# Equus caballus NIPSNAP3A – nipsnap homolog 3A (C. elegans)

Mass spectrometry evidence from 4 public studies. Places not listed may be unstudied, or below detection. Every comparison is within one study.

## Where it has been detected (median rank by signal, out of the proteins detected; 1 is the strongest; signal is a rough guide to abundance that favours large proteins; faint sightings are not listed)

* right atrium  rank 1800 of 3900 (2 studies, 1500 to 2200)
* left ventricle  rank 1800 of 3600 (2 studies, 1400 to 2200)
* right ventricle  rank 2000 of 4600 (1 study)
* left atrium  rank 1700 of 3100 (3 studies, 520 to 2000)
* myofibroblasts  rank 2000 of 3200 (1 study)